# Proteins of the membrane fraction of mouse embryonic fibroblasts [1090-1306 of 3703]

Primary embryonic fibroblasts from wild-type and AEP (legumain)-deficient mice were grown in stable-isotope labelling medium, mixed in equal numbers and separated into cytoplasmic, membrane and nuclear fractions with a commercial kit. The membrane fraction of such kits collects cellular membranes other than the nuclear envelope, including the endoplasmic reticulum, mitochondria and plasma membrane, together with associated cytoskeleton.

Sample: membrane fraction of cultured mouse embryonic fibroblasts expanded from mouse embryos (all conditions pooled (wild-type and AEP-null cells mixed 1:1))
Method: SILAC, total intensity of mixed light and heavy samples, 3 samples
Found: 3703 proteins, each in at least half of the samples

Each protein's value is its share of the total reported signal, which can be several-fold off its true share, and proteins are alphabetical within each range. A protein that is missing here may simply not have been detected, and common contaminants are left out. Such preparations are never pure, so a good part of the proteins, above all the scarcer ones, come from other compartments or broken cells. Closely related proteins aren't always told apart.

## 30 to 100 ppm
Aacs Acetoacetyl-CoA synthetase [Q9D2R0] | known location: cytoplasm and cytosol
Abcf2 ATP-binding cassette sub-family F member 2 [Q99LE6]
Abhd4 (Lyso)-N-acylphosphatidylethanolamine lipase [Q8VD66]
Acaca Acetyl-CoA carboxylase 1 [Q5SWU9] | known location: cytoplasm and cytosol
Acad8 Isobutyryl-CoA dehydrogenase, mitochondrial [Q9D7B6] | known location: mitochondrion
Acsl5 Long-chain-fatty-acid--CoA ligase 5 [Q8JZR0] | known location: mitochondrion and endoplasmic reticulum
Actr1b Beta-centractin [Q8R5C5] | known location: cytoplasm and cytoskeleton
Adh5 Alcohol dehydrogenase class-3 [P28474] | known location: cytoplasm
Adss2 Adenylosuccinate synthetase isozyme 2 [P46664] | known location: cytoplasm and mitochondrion
Ago2/Ago1 Protein argonaute-2 [Q8CJG0] | known location: cytoplasm and p-body
Ahsa1 Activator of 90 kDa heat shock protein ATPase homolog 1 [Q8BK64] | known location: cytoplasm and cytosol
Aimp2 Aminoacyl tRNA synthase complex-interacting multifunctional protein 2 [Q8R010] | known location: cytoplasm and cytosol
Akr1b8 Aldose reductase-related protein 2 [P45377] | known location: cytoplasm
Aldh3a2 Aldehyde dehydrogenase family 3 member A2 [P47740] | known location: membrane and microsome membrane
Alg2 Alpha-1,3/1,6-mannosyltransferase ALG2 [Q9DBE8] | known location: endoplasmic reticulum
Alg5 Dolichyl-phosphate beta-glucosyltransferase [Q9DB25] | known location: endoplasmic reticulum
Ano10 Anoctamin-10 [Q8BH79] | known location: cell membrane
Anp32e Acidic leucine-rich nuclear phosphoprotein 32 family member E [P97822] | known location: cytoplasm and nucleus
Anxa11 Annexin A11 [P97384] | known location: cytoplasm and melanosome
Anxa4 Annexin A4 [P97429] | known location: zymogen granule membrane
Ap1m1 AP-1 complex subunit mu-1 [P35585] | known location: Golgi and cytoplasmic vesicle
Apmap Adipocyte plasma membrane-associated protein [Q9D7N9] | known location: membrane
Arfgap1 ADP-ribosylation factor GTPase-activating protein 1 [Q9EPJ9] | known location: cytoplasm and Golgi
Arl1 ADP-ribosylation factor-like protein 1 [P61211] | known location: Golgi and membrane
Atp5f1d ATP synthase F(1) complex subunit delta, mitochondrial [Q9D3D9] | known location: mitochondrion
Bag2 BAG family molecular chaperone regulator 2 [Q91YN9]
Bin1 Myc box-dependent-interacting protein 1 [O08539] | known location: nucleus and cytoplasm
Birc6 Dual E2 ubiquitin-conjugating enzyme/E3 ubiquitin-protein ligase BIRC6 [O88738] | known location: Golgi and endosome
Camk2d Calcium/calmodulin-dependent protein kinase type II subunit delta [Q6PHZ2] | known location: cell membrane and sarcolemma
Camk2g Calcium/calmodulin-dependent protein kinase type II subunit gamma [Q923T9] | known location: sarcoplasmic reticulum membrane
Ccdc22 Coiled-coil domain-containing protein 22 [Q9JIG7] | known location: endosome and cytoplasm
Ccn2 CCN family member 2 [P29268] | known location: secreted and extracellular space
Cd9 CD9 antigen [P40240] | known location: cell membrane and membrane
Cdc42bpa Serine/threonine-protein kinase MRCK alpha [Q3UU96] | known location: cytoplasm and cell projection
Cdc42bpb Serine/threonine-protein kinase MRCK beta [Q7TT50] | known location: cytoplasm and cell membrane
Cdk1 Cyclin-dependent kinase 1 [P11440] | known location: nucleus and cytoplasm
Cers2 Ceramide synthase 2 [Q924Z4] | known location: endoplasmic reticulum
Chordc1 Cysteine and histidine-rich domain-containing protein 1 [Q9D1P4]
Ckap5 Cytoskeleton-associated protein 5 [A2AGT5] | known location: cytoplasm and cytoskeleton
Clpx ATP-dependent clpX-like chaperone, mitochondrial [Q9JHS4] | known location: mitochondrion
Cndp2 Cytosolic non-specific dipeptidase [Q9D1A2] | known location: cytoplasm
Cnot1 CCR4-NOT transcription complex subunit 1 [Q6ZQ08] | known location: cytoplasm and p-body
Cnpy4 Protein canopy homolog 4 [Q8BQ47] | known location: secreted
Cops3 COP9 signalosome complex subunit 3 [O88543] | known location: cytoplasm and nucleus
Cops6 COP9 signalosome complex subunit 6 [O88545] | known location: cytoplasm and nucleus
Copz1 Coatomer subunit zeta-1 [P61924] | known location: cytoplasm and Golgi
Cox5a Cytochrome c oxidase subunit 5A, mitochondrial [P12787] | known location: mitochondrion
Crk Adapter molecule crk [Q64010] | known location: cytoplasm and cell membrane
Cryab Alpha-crystallin B chain [P23927] | known location: cytoplasm and cytosol
Ctbp2 C-terminal-binding protein 2 [P56546] | known location: nucleus and synapse
Ctnna2 Catenin alpha-2 [Q61301] | known location: cell membrane and cytoplasm
Dbn1 Drebrin [Q9QXS6] | known location: cytoplasm and cell projection
Dcakd Dephospho-CoA kinase domain-containing protein [Q8BHC4]
Dctn4 Dynactin subunit 4 [Q8CBY8] | known location: cytoplasm and cytoskeleton
Ddx19a ATP-dependent RNA helicase DDX19A [Q61655] | known location: cytoplasm and nucleus
Ddx3y ATP-dependent RNA helicase DDX3Y [Q62095] | known location: cytoplasm and nucleus
Dglucy D-glutamate cyclase, mitochondrial [Q8BH86] | known location: mitochondrion
Dhx9 ATP-dependent RNA helicase A [O70133] | known location: nucleus and nucleoplasm
Dpm1 Dolichol-phosphate mannosyltransferase subunit 1 [O70152] | known location: endoplasmic reticulum
Drg1 Developmentally-regulated GTP-binding protein 1 [P32233] | known location: nucleus and cytoplasm
Echs1 Enoyl-CoA hydratase, mitochondrial [Q8BH95] | known location: mitochondrion
Efemp2 EGF-containing fibulin-like extracellular matrix protein 2 [Q9WVJ9] | known location: secreted and extracellular space
Eif1 Eukaryotic translation initiation factor 1 [P48024] | known location: cytoplasm
Eif3k Eukaryotic translation initiation factor 3 subunit K [Q9DBZ5] | known location: nucleus and cytoplasm
Elob Elongin-B [P62869] | known location: nucleus
Emc2 ER membrane protein complex subunit 2 [Q9CRD2] | known location: endoplasmic reticulum
Eogt EGF domain-specific O-linked N-acetylglucosamine transferase [Q8BYW9] | known location: endoplasmic reticulum
Ephb2 Ephrin type-B receptor 2 [P54763] | known location: cell membrane and cell projection
Ewsr1 RNA-binding protein EWS [Q61545] | known location: nucleus and cytoplasm
Fam162a Protein FAM162A [Q9D6U8] | known location: mitochondrion
Fam177a1 Protein FAM177A1 [Q8BR63]
Fau Ubiquitin-like FUBI-ribosomal protein eS30 fusion protein [P62862] | known location: nucleus and cytoplasm
Fdps Farnesyl pyrophosphate synthase [Q920E5] | known location: cytoplasm
Fis1 Mitochondrial fission 1 protein [Q9CQ92] | known location: mitochondrion and peroxisome
Fkbp7 Peptidyl-prolyl cis-trans isomerase FKBP7 [O54998] | known location: endoplasmic reticulum
Fubp3 Far upstream element (FUSE) binding protein 3 [A2AJ72]
Fxr1 RNA-binding protein FXR1 [Q61584] | known location: cytoplasm and cytoplasmic ribonucleoprotein granule
Galk1 Galactokinase [Q9R0N0]
Glod4 Glyoxalase domain-containing protein 4 [Q9CPV4] | known location: mitochondrion
Gm20431 Predicted gene 20431 [E9PY39]
Gng12 Guanine nucleotide-binding protein G(I)/G(S)/G(O) subunit gamma-12 [Q9DAS9] | known location: cell membrane
Gps1 COP9 signalosome complex subunit 1 [Q99LD4] | known location: cytoplasm and nucleus
Hectd1 E3 ubiquitin-protein ligase HECTD1 [Q69ZR2]
Hexb Beta-hexosaminidase subunit beta [P20060] | known location: lysosome and cytoplasmic vesicle
Hnrnpul1 Heterogeneous nuclear ribonucleoprotein U-like protein 1 [Q8VDM6] | known location: nucleus
Hprt1 Hypoxanthine-guanine phosphoribosyltransferase [P00493] | known location: cytoplasm
Hsd17b7 3-keto-steroid reductase/17-beta-hydroxysteroid dehydrogenase 7 [O88736] | known location: endoplasmic reticulum
Hspa13 Heat shock 70 kDa protein 13 [Q8BM72] | known location: microsome and endoplasmic reticulum
Ide Insulin-degrading enzyme [Q9JHR7] | known location: cytoplasm and cytosol
Ilvbl 2-hydroxyacyl-CoA lyase 2 [Q8BU33] | known location: endoplasmic reticulum
Immt MICOS complex subunit Mic60 [Q8CAQ8] | known location: mitochondrion
Ipo9 Importin-9 [Q91YE6] | known location: cytoplasm and nucleus
Itgb5 Integrin beta-5 [O70309] | known location: cell membrane
Kpna6 Importin subunit alpha-7 [O35345] | known location: cytoplasm
Lamtor1 Ragulator complex protein LAMTOR1 [Q9CQ22] | known location: lysosome and late endosome membrane
Ldlr Low-density lipoprotein receptor [P35951] | known location: cell membrane and membrane
Lnpk Endoplasmic reticulum junction formation protein lunapark [Q7TQ95] | known location: endoplasmic reticulum
Loxl2 Lysyl oxidase homolog 2 [P58022] | known location: secreted and extracellular space
Lrrc8c Volume-regulated anion channel subunit LRRC8C [Q8R502] | known location: cell membrane and endoplasmic reticulum
Magt1 Dolichyl-diphosphooligosaccharide--protein glycosyltransferase subunit MAGT1 [Q9CQY5] | known location: cell membrane and endoplasmic reticulum
Mia3 Transport and Golgi organization protein 1 homolog [Q8BI84] | known location: endoplasmic reticulum
Mif Macrophage migration inhibitory factor [P34884] | known location: secreted and cytoplasm
Mmut Methylmalonyl-CoA mutase, mitochondrial [P16332] | known location: mitochondrion and cytoplasm
Mpp1 55 kDa erythrocyte membrane protein [P70290] | known location: cell membrane and cell projection
Mpp2 MAGUK p55 subfamily member 2 [Q9WV34] | known location: cell projection and dendrite
Mprip Myosin phosphatase Rho-interacting protein [P97434] | known location: cytoplasm and cytoskeleton
Mrps22 Small ribosomal subunit protein mS22 [Q9CXW2] | known location: mitochondrion
Mrps27 Small ribosomal subunit protein mS27 [Q8BK72] | known location: cytoplasm and mitochondrion
Mrps9 Small ribosomal subunit protein uS9m [Q9D7N3] | known location: mitochondrion
Mtco1 Cytochrome c oxidase subunit 1 [P00397] | known location: mitochondrion
Mtdh Protein LYRIC [Q80WJ7] | known location: endoplasmic reticulum and nucleus
Mxra7 Matrix-remodeling-associated protein 7 [Q9CZH7] | known location: membrane
Nap1l4 Nucleosome assembly protein 1-like 4 [Q78ZA7] | known location: nucleus and cytoplasm
Nasp Nuclear autoantigenic sperm protein [Q99MD9] | known location: cytoplasm and nucleus
Naxd ATP-dependent (S)-NAD(P)H-hydrate dehydratase [Q9CZ42] | known location: mitochondrion
Ndufa6 NADH dehydrogenase [ubiquinone] 1 alpha subcomplex subunit 6 [Q9CQZ5] | known location: mitochondrion
Ndufb9 NADH dehydrogenase [ubiquinone] 1 beta subcomplex subunit 9 [Q9CQJ8] | known location: mitochondrion
Nif3l1 NIF3-like protein 1 [Q9EQ80] | known location: cytoplasm and nucleus
Nisch Nischarin [Q80TM9] | known location: cell membrane and cytoplasm
Nrdc Nardilysin [Q8BHG1] | known location: mitochondrion and cell projection
Nup155 Nuclear pore complex protein Nup155 [Q99P88] | known location: nucleus and nuclear pore complex
Ola1 Obg-like ATPase 1 [Q9CZ30] | known location: cytoplasm and nucleus
Ostf1 Osteoclast-stimulating factor 1 [Q62422] | known location: cytoplasm
P10404 MLV-related proviral Env polyprotein | known location: virion membrane and cell membrane
Pafah1b2 Platelet-activating factor acetylhydrolase IB subunit alpha2 [Q61206] | known location: cytoplasm
Pc Pyruvate carboxylase, mitochondrial [Q05920] | known location: mitochondrion
Pcca Propionyl-CoA carboxylase alpha chain, mitochondrial [Q91ZA3] | known location: mitochondrion
Pccb Propionyl-CoA carboxylase beta chain, mitochondrial [Q99MN9] | known location: mitochondrion
Pcmt1 Protein-L-isoaspartate(D-aspartate) O-methyltransferase [P23506] | known location: cytoplasm and cytosol
Pfkp ATP-dependent 6-phosphofructokinase, platelet type [Q9WUA3] | known location: cytoplasm
Phldb2 Pleckstrin homology-like domain family B member 2 [Q8K1N2] | known location: cytoplasm and membrane
Pip4p2 Type 2 phosphatidylinositol 4,5-bisphosphate 4-phosphatase [Q9CZX7] | known location: late endosome membrane and lysosome
Plpp1 Phospholipid phosphatase 1 [Q61469] | known location: cell membrane and apical cell membrane
Plscr3 Phospholipid scramblase 3 [Q9JIZ9] | known location: mitochondrion and nucleus
Pon2 Serum paraoxonase/arylesterase 2 [Q62086] | known location: membrane
Pon3 Serum paraoxonase/lactonase 3 [Q62087] | known location: secreted and extracellular space
Ppa2 Inorganic pyrophosphatase 2, mitochondrial [Q91VM9] | known location: mitochondrion
Ppme1 Protein phosphatase methylesterase 1 [Q8BVQ5]
Ppp2r2a Serine/threonine-protein phosphatase 2A 55 kDa regulatory subunit B alpha isoform [Q6P1F6]
Ppp4r1 Serine/threonine-protein phosphatase 4 regulatory subunit 1 [Q8K2V1]
Ppt1 Palmitoyl-protein thioesterase 1 [O88531] | known location: lysosome and secreted
Praf2 PRA1 family protein 2 [Q9JIG8] | known location: endosome membrane
Prrc2c Protein PRRC2C [Q3TLH4] | known location: cytoplasm and stress granule
Psmb7 Proteasome subunit beta type-7 [P70195] | known location: cytoplasm and nucleus
Psmd8 26S proteasome non-ATPase regulatory subunit 8 [Q9CX56]
Psme3 Proteasome activator complex subunit 3 [P61290] | known location: nucleus and cytoplasm
Ptgs1 Prostaglandin G/H synthase 1 [P22437] | known location: microsome membrane and endoplasmic reticulum
Ptpn23 Tyrosine-protein phosphatase non-receptor type 23 [Q6PB44] | known location: nucleus and cytoplasm
Ptprg Receptor-type tyrosine-protein phosphatase gamma [Q05909] | known location: membrane
Pttg1ip Pituitary tumor-transforming gene 1 protein-interacting protein [Q8R143] | known location: cell membrane and cytoplasm
Pycr1 Pyrroline-5-carboxylate reductase 1, mitochondrial [Q922W5] | known location: mitochondrion
Rab23 Ras-related protein Rab-23 [P35288] | known location: cell membrane and cytoplasm
Rab34 Ras-related protein Rab-34 [Q64008] | known location: cytoplasm and Golgi
Rab35 Ras-related protein Rab-35 [Q6PHN9] | known location: cell membrane and membrane
Rab3gap1 Rab3 GTPase-activating protein catalytic subunit [Q80UJ7] | known location: cytoplasm and endoplasmic reticulum
Rab4b Ras-related protein Rab-4B [Q91ZR1] | known location: cell membrane and early endosome membrane
Rab8a Ras-related protein Rab-8A [P55258] | known location: cell membrane and Golgi
Rala Ras-related protein Ral-A [P63321] | known location: cell membrane and cleavage furrow
Ranbp3 Ran-binding protein 3 [Q9CT10] | known location: cytoplasm and nucleus
Rap1gds1 Rap1 GTPase-GDP dissociation stimulator 1 [E9Q912] | known location: cytoplasm and cytosol
Rap2c Ras-related protein Rap-2c [Q8BU31] | known location: cytoplasm and recycling endosome membrane
Rbbp4 Histone-binding protein RBBP4 [Q60972] | known location: nucleus and chromosome
Rdh11 Retinol dehydrogenase 11 [Q9QYF1] | known location: endoplasmic reticulum
Rer1 Protein RER1 [Q9CQU3] | known location: Golgi
Rheb GTP-binding protein Rheb [Q921J2] | known location: endomembrane system and lysosome
Rpl22l1 Ribosomal protein eL22-like 1 [Q9D7S7]
Sar1b Small COPII coat GTPase SAR1B [Q9CQC9] | known location: endoplasmic reticulum and Golgi
Sdf4 45 kDa calcium-binding protein [Q61112] | known location: Golgi
Sec11a Signal peptidase complex catalytic subunit SEC11A [Q9R0P6] | known location: endoplasmic reticulum
Sec23b Protein transport protein Sec23B [Q9D662] | known location: cytoplasmic vesicle and copii-coated vesicle membrane
Sec24b SEC24 homolog B, COPII coat complex component [Q80ZX0]
Sf3b1 Splicing factor 3B subunit 1 [Q99NB9] | known location: nucleus
Sh3gl1 Endophilin-A2 [Q62419] | known location: cytoplasm and early endosome membrane
Sh3kbp1 SH3 domain-containing kinase-binding protein 1 [Q8R550] | known location: cytoplasm and cytoskeleton
Slc7a1 High affinity cationic amino acid transporter 1 [Q09143] | known location: cell membrane
Slc7a5 Large neutral amino acids transporter small subunit 1 [Q9Z127] | known location: apical cell membrane and cell membrane
Snx7 Sorting nexin-7 [Q9CY18] | known location: early endosome membrane
Srp54 Signal recognition particle subunit SRP54 [P14576] | known location: nucleus and cytoplasm
Srpra Signal recognition particle receptor subunit alpha [Q9DBG7] | known location: endoplasmic reticulum
Srrt Serrate RNA effector molecule homolog [Q99MR6] | known location: nucleus and nucleoplasm
Stam Signal transducing adapter molecule 1 [P70297] | known location: cytoplasm and early endosome membrane
Stat3 Signal transducer and activator of transcription 3 [P42227] | known location: cytoplasm and nucleus
Stom Stomatin [P54116] | known location: cell membrane and cytoplasm
Stxbp1 Syntaxin-binding protein 1 [O08599] | known location: cytoplasm and cytosol
Swap70 Switch-associated protein 70 [Q6A028] | known location: cytoplasm and cell membrane
Tbrg4 FAST kinase domain-containing protein 4 [Q91YM4] | known location: mitochondrion
Tecr Very-long-chain enoyl-CoA reductase [Q9CY27] | known location: endoplasmic reticulum
Tex264 Testis-expressed protein 264 homolog [E9Q137] | known location: endoplasmic reticulum and cytoplasmic vesicle
Tgfb1i1 Transforming growth factor beta-1-induced transcript 1 protein [Q62219] | known location: cell junction and focal adhesion
Thop1 Thimet oligopeptidase [Q8C1A5] | known location: cytoplasm
Tmed5 Transmembrane emp24 domain-containing protein 5 [Q9CXE7] | known location: endoplasmic reticulum and Golgi
Tmem165 Putative divalent cation/proton antiporter TMEM165 [P52875] | known location: Golgi
Tmod3 Tropomodulin-3 [Q9JHJ0] | known location: cytoplasm and cytoskeleton
Tor1aip2 Torsin-1A-interacting protein 2, isoform IFRG15 [Q9ER81]
Tor1b Torsin-1B [Q9ER41] | known location: endoplasmic reticulum and nucleus
Tsfm Elongation factor Ts, mitochondrial [Q9CZR8] | known location: mitochondrion
Tuba1c Tubulin alpha-1C chain [P68373] | known location: cytoplasm and cytoskeleton
Tubb3 Tubulin beta-3 chain [Q9ERD7] | known location: cytoplasm and cytoskeleton
Tubb4a Tubulin beta-4A chain [Q9D6F9] | known location: cytoplasm and cytoskeleton
Txndc12 Thioredoxin domain-containing protein 12 [Q9CQU0] | known location: endoplasmic reticulum
U2af2 Splicing factor U2AF 65 kDa subunit [P26369] | known location: nucleus
Uba3 NEDD8-activating enzyme E1 catalytic subunit [Q8C878]
Ubxn4 UBX domain-containing protein 4 [Q8VCH8] | known location: endoplasmic reticulum and nucleus
Ufl1 E3 UFM1-protein ligase 1 [Q8CCJ3] | known location: endoplasmic reticulum and cytoplasm
Unc5b Netrin receptor UNC5B [Q8K1S3] | known location: cell membrane and membrane raft
Vamp8 Vesicle-associated membrane protein 8 [O70404] | known location: lysosome and late endosome membrane
Vasp Vasodilator-stimulated phosphoprotein [P70460] | known location: cytoplasm and cytoskeleton
Vmp1 Vacuole membrane protein 1 [Q99KU0] | known location: endoplasmic reticulum and cell membrane
Vps13c Intermembrane lipid transfer protein VPS13C [Q8BX70] | known location: mitochondrion and lipid droplet
Vps29 Vacuolar protein sorting-associated protein 29 [Q9QZ88] | known location: cytoplasm and membrane
Vps35l VPS35 endosomal protein-sorting factor-like [Q8BWQ6] | known location: membrane and endosome
Vwa5a von Willebrand factor A domain-containing protein 5A [Q99KC8]
Vwa8 von Willebrand factor A domain-containing protein 8 [Q8CC88] | known location: mitochondrion
Wasf2 Actin-binding protein WASF2 [Q8BH43] | known location: cytoplasm and cytoskeleton
Washc2 WASH complex subunit 2 [Q6PGL7] | known location: early endosome membrane and cell membrane
Wls Protein wntless homolog [Q6DID7] | known location: Golgi and cytoplasmic vesicle membrane
Zw10 Centromere/kinetochore protein zw10 homolog [O54692] | known location: cytoplasm and endoplasmic reticulum